# PRKCA (Protein kinase C alpha type), Bos taurus

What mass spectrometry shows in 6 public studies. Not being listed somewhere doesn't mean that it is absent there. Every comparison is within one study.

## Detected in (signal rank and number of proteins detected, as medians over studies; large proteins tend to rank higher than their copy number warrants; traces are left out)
- cerebral cortex: no. 230 of 1200 (1 study)
- arcuate nucleus: no. 1300 of 4300 (1 study)
- kidney: no. 1500 of 5200 (1 study)
- anterior pituitary: no. 1400 of 3800 (1 study)
- myoblasts: no. 2800 of 4800 (1 study)

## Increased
- primary bovine myoblast lines derived from skeletal muscle and expanded in culture; conventional differentiation medium vs undifferentiated myoblasts in myoblast medium: 1.7-fold (n=2)

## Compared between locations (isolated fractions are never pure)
- Bos taurus decellularized extracellular matrix; ovarian cortex vs ovarian medulla: 1.6-fold higher (n=10)